== PRF3, Profilin-3 in Arabidopsis thaliana [Q9FE63] ==

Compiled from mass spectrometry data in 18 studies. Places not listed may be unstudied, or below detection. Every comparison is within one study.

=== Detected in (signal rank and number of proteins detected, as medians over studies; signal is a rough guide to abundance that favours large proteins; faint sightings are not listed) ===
• leaf	rank 1400 of 3200 (3 studies, 1300 to 1600)
• whole plant	rank 1900 of 4900 (3 studies, 1600 to 2200)
• seedling	rank 2200 of 5800 (7 studies, 1100 to 3000)
• leaf epidermis	rank 1800 of 3700 (1 study)
• seed	rank 2800 of 7800 (1 study)
• leaf epidermis (Arabidopsis thaliana with Fusarium graminearum)	rank 2000 of 3600 (1 study)
• rosette	rank 2600 of 4600 (2 studies, 2100 to 3200)

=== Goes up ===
• whole seedlings of Arabidopsis thaliana Col-0 grown 3 days in the dark; 48 h white light vs 0 h (etiolated): 1.7-fold (n=3)
• 6-day-old Arabidopsis thaliana Col-0 seedlings; lincomycin vs untreated, in Col-0: 3.1-fold (n=3)